PEX10 – Peroxisome biogenesis factor 10, Homo sapiens [O60683]

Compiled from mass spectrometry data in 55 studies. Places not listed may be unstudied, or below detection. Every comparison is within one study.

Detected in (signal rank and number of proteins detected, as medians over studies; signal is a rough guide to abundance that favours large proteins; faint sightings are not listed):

  A2780 cells; rank 2400 of 7300 (1 study)
  liver metastasis; rank 2700 of 7000 (1 study)
  LGG275 astrocytoma cells; rank 3100 of 5300 (1 study)
  hepatocytes; rank 3000 of 4800 (2 studies)
  HAP1 cells; rank 4200 of 7100 (3 studies, 2400 to 5900)
  CD4+ T cells; rank 4400 of 7700 (1 study)
  induced pluripotent stem cells; rank 4500 of 8000 (3 studies, 4500 to 6200)
  SW480 cells; rank 4700 of 8500 (1 study)
  22Rv1 cells; rank 4300 of 7000 (2 studies, 4200 to 4500)
  jejunal enteroids; rank 4300 of 6700 (1 study)
  H441 cells; rank 4600 of 7600 (1 study)
  valve interstitial cells; rank 4600 of 7600 (1 study)
  HEK293 cells; rank 4600 of 7700 (7 studies, 2500 to 6000)
  induced hepatocytes; rank 4100 of 5900 (1 study)
  iPSC-derived cardiomyocytes; rank 5700 of 11000 (1 study)
  glioma stem cells; rank 4600 of 7000 (1 study)
  Ishikawa cells; rank 4700 of 6800 (1 study)
  iPSC-derived macrophages; rank 5400 of 9100 (1 study)
  SU.86.86 cells; rank 5300 of 7900 (1 study)
  prostate cancer cells; rank 6000 of 9600 (1 study)
  KYSE-270 cells; rank 5800 of 8300 (1 study)
  NCI-H660 cells; rank 6400 of 9500 (1 study)
  SK-MEL-28 cells; rank 6900 of 11000 (1 study)
  Merkel cell carcinoma xenograft tumor (Homo sapiens with Mus musculus); rank 7300 of 11000 (1 study)
  MDA-MB-468 cells; rank 7400 of 11000 (1 study)
  Huh7 cells; rank 7400 of 11000 (1 study)

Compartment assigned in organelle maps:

  peroxisome; Flp-In 293 cells, iNeurons
  endoplasmic reticulum, including peroxisome; NCI-H322 cells

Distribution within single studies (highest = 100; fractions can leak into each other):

  T47D cells 100, MDA-MB-157 cells 94, HCC1419 cells 92, CAL-51 cells 81, down to BT-20 cells 52
  fractions of HEK293T cells: REEP5-positive ER membrane vesicles 100, microsomes 36, whole 12

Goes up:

  human 22Rv1 prostate cancer cells vs human RWPE-1 benign prostate epithelial cells | 22Rv1 prostate cancer cells vs benign RWPE-1 cells, both in MEM | 3.3× (n=3)
  human ASC/TERT1 adipose-derived mesenchymal stem cells carrying an empty vector | osteogenic induction for 14 days vs growth medium (day 0), mock control cells | 2.1× (n=3)
  human CHLA-10 Ewing sarcoma cells with doxycycline-inducible EWSR1-FLI1 shRNA | doxycycline-induced EWSR1-FLI1 knockdown vs untreated | 1.6× (n=3)
  embryoid bodies differentiated from human hi12 iPSCs vs human hi12 induced pluripotent stem cells | embryoid bodies vs iPSCs | 1.4× (n=3)
  human EW-7 Ewing sarcoma cells with doxycycline-inducible EWSR1-FLI1 shRNA | doxycycline-induced EWSR1-FLI1 knockdown vs untreated | 2.7× (n=3)
  human H460 lung cancer cells | TM9SF2 knockdown vs non-targeting shRNA control | 1.5× (n=3)
  human HT-29 colorectal adenocarcinoma cells | 25 µM mitragynine (24 h) vs DMSO vehicle | 2.7× (n=5)
  human hiPSC-derived Ngn2-induced neurons vs human hiPSCs | Ngn2-induced neurons (18 days) vs hiPSCs | 6.7× (n=2)
  human LNCaP prostate cancer cells vs human RWPE-1 benign prostate epithelial cells | LNCaP prostate cancer cells vs benign RWPE-1 cells, both in MEM | 2.2× (n=3)
  human OCI-Ly18 diffuse large B cell lymphoma cells | DOT1L inhibitor plus EZH2 inhibitor vs DMSO | 1.8× (n=4)
  human ReNcell neural stem cells differentiated into neurons | day 3 vs day 0 of neuronal induction, 2D culture | 1.6× (n=2)
  human ReNcell neural stem cells differentiated into neurons | day 8 vs day 0 of neuronal induction, 2D culture | 2.4× (n=2)
  human ReNcell neural stem cells differentiated into neurons | day 18 vs day 0 of neuronal induction, 2D culture | 2.6× (n=2)
  human ReNcell neural stem cells differentiated into neurons | day 18 vs day 0 of neuronal induction, 3D culture | 1.8× (n=2)

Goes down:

  patient-derived GNS166 glioma stem cells cultured as adherent neural stem cell cultures | 5 µM FRB44 vs untreated | 1.8× (n=4)
  patient-derived GNS166 glioma stem cells cultured as adherent neural stem cell cultures | 5 µM FRB56 vs untreated | 1.9× (n=4)
  human HCC827 lung adenocarcinoma cells | gefitinib-resistant HCC827/GR vs parental HCC827 | quantified only in HCC827 parental (n=3)
  human HEK293T cells | chronic heat stress 39 °C for 4 days vs 37 °C, Hsp90β knockout | 1.8× (n=3)
  in vitro differentiated human SGBS adipocytes | 10 µM TBBPA vs DMSO (8 days) | 1.7× (n=4)
  in vitro differentiated human SGBS adipocytes | 10 µM TCBPA vs DMSO (8 days) | 1.7× (n=4)

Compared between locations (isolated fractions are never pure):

  Homo sapiens foreskin fibroblasts | nuclear vs cytoplasmic fraction, mock-infected | 5.5× higher (n=3)

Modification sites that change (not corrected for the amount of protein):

  S261 phosphorylation (O60683): human PANC-1 pancreatic carcinoma cells | vvDD-IL2 vaccinia virus infection vs mock | 1.3× lower (n=4)
  S261 phosphorylation (O60683): human retinal pigment epithelial cells | okadaic acid vs untreated | 1.3× lower (n=3)
  S261 phosphorylation (O60683): human pluripotent stem cells differentiating into cerebral organoids | 4 days vs 0 min of differentiation | 2.1× higher (n=4)
  S261 phosphorylation (O60683): human pluripotent stem cells differentiating into cerebral organoids | 8 days vs 0 min of differentiation | 1.9× higher (n=4)